== CTSA – Carboxypeptidase, Canis lupus ==

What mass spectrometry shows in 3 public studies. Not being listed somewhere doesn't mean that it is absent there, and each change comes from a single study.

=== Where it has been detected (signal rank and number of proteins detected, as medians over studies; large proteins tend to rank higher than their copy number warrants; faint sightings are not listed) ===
endothelial colony-forming cells	#850 of 7200 (1 study)

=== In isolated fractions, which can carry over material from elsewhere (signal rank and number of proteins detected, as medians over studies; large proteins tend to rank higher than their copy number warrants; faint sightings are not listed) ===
distal colon, mucus	#720 of 3600 (1 study)
ileum, mucus	#690 of 3100 (1 study)
cecum, mucus	#670 of 2700 (1 study)
proximal colon, mucus	#750 of 3200 (1 study)
duodenum, mucus	#980 of 3300 (1 study)

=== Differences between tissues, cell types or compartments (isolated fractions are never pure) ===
pooled cerebrospinal fluid from dogs; SEC fraction 3 vs SEC fraction 5: 8.4-fold lower (n=3)